Mus musculus Aox1 – Aldehyde oxidase 1 [O54754]

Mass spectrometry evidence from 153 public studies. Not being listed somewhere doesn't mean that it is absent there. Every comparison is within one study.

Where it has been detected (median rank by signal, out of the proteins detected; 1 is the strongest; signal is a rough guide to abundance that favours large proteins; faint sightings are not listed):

cortical astrocytes	no. 1100 of 6500 (1 study)
gonadal adipose tissue	no. 1100 of 6400 (1 study)
liver	no. 1200 of 5000 (76 studies, middle half 920 to 1600)
epididymal white adipose tissue	no. 1200 of 4800 (5 studies, 710 to 1900)
visceral adipose tissue	no. 1500 of 6300 (2 studies, 1500 to 1600)
subcutaneous adipose tissue	no. 1500 of 6200 (2 studies)
muscle stem cells	no. 1600 of 6900 (1 study)
brain endothelial cells	no. 1900 of 7200 (1 study)
hepatocytes	no. 1800 of 5800 (4 studies, 1400 to 5000)
gonadal white adipocytes	no. 2200 of 7600 (1 study)
thoracic aorta	no. 2300 of 7900 (1 study)
brown adipose tissue	no. 1700 of 4600 (9 studies, middle half 1400 to 2100)
heart left ventricle	no. 1900 of 4700 (2 studies, 1600 to 2300)
forebrain	no. 2500 of 7600 (1 study)
subcutaneous white adipose tissue	no. 2300 of 6100 (3 studies, 1300 to 2500)
adipose tissue	no. 2400 of 6500 (1 study)
skin fibroblasts	no. 2300 of 5400 (1 study)
quadriceps muscle	no. 2300 of 4700 (2 studies, 1700 to 2800)
reprogrammed hepatocytes	no. 2000 of 3800 (1 study)
heart	no. 2400 of 4900 (10 studies, middle half 2100 to 3000)
primary hepatocytes	no. 2400 of 4900 (2 studies)
mammary xenograft tumor (Homo sapiens with Mus musculus)	no. 3300 of 8100 (1 study)
soleus muscle	no. 2700 of 4900 (4 studies, 1200 to 3400)
NSC-34 cells	no. 3200 of 6300 (1 study)
lung	no. 3300 of 6400 (12 studies, middle half 2600 to 3600)
bEnd.3 cells	no. 3000 of 5300 (2 studies, 2900 to 3200)
cortex	no. 3400 of 6700 (1 study)
Hepa 1-6 cells	no. 3700 of 7800 (1 study)
striatum	no. 4000 of 8800 (1 study)
kidney	no. 4200 of 9400 (2 studies, 3700 to 4600)
N9 microglia	no. 3400 of 6300 (1 study)
right ventricle	no. 3000 of 4900 (2 studies, 2800 to 3200)
brain	no. 3900 of 7800 (5 studies, 2000 to 6500)
cortical neurons	no. 3200 of 5100 (2 studies, 2600 to 3700)
left ventricle	no. 3100 of 4900 (3 studies, 3000 to 3800)
spinal cord neural stem cells	no. 3300 of 5400 (1 study)
sciatic nerve	no. 3900 of 7200 (3 studies, 3600 to 4900)
dorsal root ganglion	no. 4100 of 7900 (3 studies, 2800 to 4200)
left atrium	no. 3400 of 5300 (2 studies, 3300 to 3500)
aorta	no. 3200 of 4600 (2 studies, 3000 to 3300)
liver sinusoidal endothelial cells	no. 3800 of 6500 (1 study)
cancer-associated fibroblasts	no. 3500 of 5500 (1 study)
right atrium	no. 3500 of 5500 (2 studies, 3300 to 3700)
tenocytes	no. 3800 of 6200 (1 study)
diaphragm	no. 3900 of 6100 (1 study)
testis	no. 4600 of 7200 (1 study)
thymus	no. 4900 of 8000 (1 study)
podocytes	no. 4900 of 7400 (1 study)
spinal cord stem cell cultures	no. 5300 of 7700 (1 study)
embryonic fibroblasts	no. 5800 of 9000 (1 study)

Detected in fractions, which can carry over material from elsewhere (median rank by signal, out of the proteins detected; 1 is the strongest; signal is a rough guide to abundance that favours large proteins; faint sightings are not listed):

liver, post-nuclear supernatant	no. 500 of 3800 (1 study)
liver, cytoplasm	no. 970 of 6600 (1 study)
gonadal white adipocytes, culture medium	no. 1500 of 6900 (1 study)
heart left ventricle, soluble fraction	no. 1500 of 5500 (1 study)

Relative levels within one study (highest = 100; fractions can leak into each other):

liver 100, brain 21, kidney 13
liver 100, brain 21, kidney 18
gonadal adipose tissue 100, liver 95, subcutaneous white adipose tissue 81, skeletal muscle 22, down to stomach 7
dorsal spinal cord 100, sciatic nerve 48, dorsal root ganglion 40

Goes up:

trametinib plus nintedanib (3 days) vs untreated, in secreted proteins in concentrated culture supernatant of mouse 9091 pancreatic cancer cells: 2.4-fold (n=3)
trametinib plus nintedanib (7 days) vs untreated, in secreted proteins in concentrated culture supernatant of mouse 9091 pancreatic cancer cells: 2.2-fold (n=3)
heterozygous Chchd10 mutant knock-in vs wild type, in heart tissue of mice: 2.7-fold (n=4)
Alpk3 W1538X mutant (control AAV9) vs wild type, in hearts of adult C57BL/6J mice: 1.7-fold (n=5)
Rbm20 P635L knock-in vs wild type, in NP-40 soluble fraction of left ventricles of 14-17 week old mice: 1.5-fold (n=6)
Rbm20 R636Q knock-in vs wild type, in NP-40 soluble fraction of left ventricles of 14-17 week old mice: 1.6-fold (n=6)
Rbm20 knockout vs wild type, in NP-40 soluble fraction of left ventricles of 14-17 week old mice: 1.5-fold (n=4)
high-fat diet, L-NAME and chronic hypoxia vs standard chow diet, in left ventricle of adult mice: 2-fold (n=5)
hepatocyte-specific HyD-LIR-Venus expression (Alb-Cre) vs HyD-LIR flox/flox control without Cre, in livers of 5-week-old HyD-LIR flox/flox mice: 2.2-fold
CGI-58 ASO vs control ASO, both on CDAHFD, in liver of mice fed a choline-deficient, L-amino acid-defined, high-fat diet: 1.6-fold (n=6)
hepatocyte Atg7 knockout with p62 S351A vs control, in cytoplasmic fraction of livers from 3-month-old C57BL/6 mice: 2.7-fold
high-fat diet vs low-fat diet, in liver of mice: 1.6-fold (n=5)
24 h 2D culture of primary hepatocytes vs whole liver, in primary hepatocytes isolated from liver of adult male C57BL/6NTac mice and 2D-cultured vs liver of adult male C57BL/6NTac mice: 2.3-fold (n=8)
high-fat diet, L-NAME and chronic hypoxia vs standard chow diet, in right ventricle of adult mice: 1.8-fold (n=4)
14-week-old vs 4-week-old females, in sciatic nerve of C57BL/6J mice: 1.8-fold (n=3)
cligosiban vs vehicle gel, both with imiquimod, in back skin of adult mice: 1.5-fold (n=6)

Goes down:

medium from Atg7 knockout adipocytes vs medium from wild type adipocytes, both on high-fat diet, in medium conditioned for 24 h by gonadal white adipose tissue adipocytes from high-fat-diet-fed mice: 3.2-fold (n=4)
Apc/Smad4 intestinal cancer cachexia vs wild-type littermates, females, in liver of C57BL/6N-background mice: 1.4-fold (n=2)
Apc/Smad4 intestinal cancer cachexia vs wild-type littermates, males, in liver of C57BL/6N-background mice: 1.7-fold (n=2)
SEKI melanoma xenograft cachexia vs tumour-free controls, females, in liver of BALB/c nude mice: 1.4-fold (n=2)
SEKI melanoma xenograft cachexia vs tumour-free controls, males, in liver of BALB/c nude mice: 1.6-fold (n=2)
CDAHFD vs regular chow, in liver of mice: 1.7-fold (n=6)
high-fat diet vs normal chow diet, in liver of adult male C57BL/6J mice: 1.7-fold (n=2)
liver-specific Lonp1 knockout vs wild type, in liver of mice: 3.1-fold (n=3)
C26 tumour-bearing cachexia vs PBS control, both vehicle-treated, in liver of adult male CD2F1 mice: 2.8-fold (n=4)
long-acting glucagon analogue vs vehicle, chow diet, in liver of mice: 1.7-fold (n=4)
imiquimod with vehicle gel vs vehicle gel only, in back skin of adult mice: 1.6-fold (n=6)

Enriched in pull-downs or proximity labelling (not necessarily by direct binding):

probe 3ga-labelled enrichment vs no-probe control, in streptavidin enrichments from pieces of mouse liver incubated with clickable probes: 2.6-fold (n=6)

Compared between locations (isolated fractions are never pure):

dorsal spinal cord vs dorsal root ganglia, in Mus musculus: 2.5-fold higher (n=6)
kidney vs brain, in Mus musculus: 1.6-fold lower (n=2)
kidney vs liver, ZT4, in Mus musculus nuclear extract: quantified only in Liver ZT4 (n=3)
kidney vs liver, ZT7, in Mus musculus nuclear extract: quantified only in Liver ZT7 (n=3)
kidney vs liver, ZT10, in Mus musculus nuclear extract: quantified only in Liver ZT10 (n=3)
lobule layer 8 vs lobule layer 1, in hepatocytes sorted by CD73 and E-cadherin from mouse liver: 6.1-fold lower (n=5)
liver vs brain, in Mus musculus: 4.9-fold higher (n=2)
liver vs brain, in Mus musculus: 4.7-fold higher (n=2)
lung vs liver, ZT7, in Mus musculus nuclear extract: 1.9-fold lower (n=3)